== Macaca mulatta CRYM (Ketimine reductase mu-crystallin) ==

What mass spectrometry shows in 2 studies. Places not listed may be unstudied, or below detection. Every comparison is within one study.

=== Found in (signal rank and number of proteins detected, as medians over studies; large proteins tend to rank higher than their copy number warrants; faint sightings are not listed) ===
hypothalamus  #200 of 6100 (1 study)
hippocampus  #220 of 5800 (1 study)
frontal pole  #260 of 6000 (1 study)
superior temporal gyrus  #300 of 6000 (1 study)
supramarginal gyrus  #320 of 6200 (1 study)
entorhinal cortex  #190 of 1300 (1 study)
dorsolateral prefrontal cortex  #250 of 1100 (1 study)
femoral artery  #770 of 3500 (1 study)
kidney  #1200 of 5900 (1 study)
primary visual cortex  #650 of 1200 (1 study)
skin of back  #1400 of 5300 (1 study)
heart  #1200 of 3300 (1 study)
liver  #1900 of 4900 (1 study)
femoral vein  #1800 of 3300 (1 study)
carotid artery  #2400 of 4500 (1 study)
uterus  #2600 of 4800 (1 study)
facial skin  #2300 of 3400 (1 study)
ovary  #2600 of 4400 (1 study)
lung  #3800 of 6200 (1 study)
fallopian tube  #4300 of 6400 (1 study)